**PS 42:0**

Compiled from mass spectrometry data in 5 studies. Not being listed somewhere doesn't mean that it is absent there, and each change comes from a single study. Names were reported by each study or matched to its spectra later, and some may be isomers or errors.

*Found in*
- BT-549 cells (Homo sapiens); 1 study
- sciatic nerve (Mus musculus); 1 study
- epididymal adipose tissue (Mus musculus); 1 study
- cerebral cortex (Mus musculus); 1 study
- liver (Mus musculus); 1 study
- skeletal muscle (Mus musculus); 1 study

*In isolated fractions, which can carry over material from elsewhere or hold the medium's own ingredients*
- RAW264.7 cells, mitochondria (Mus musculus); 1 study
- RAW264.7 cells, plasma membrane (Mus musculus); 1 study

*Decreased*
- cerebral cortex of male C57BL/6J mice; aged (112 weeks) vs young (8 weeks): 1.7x (n=5)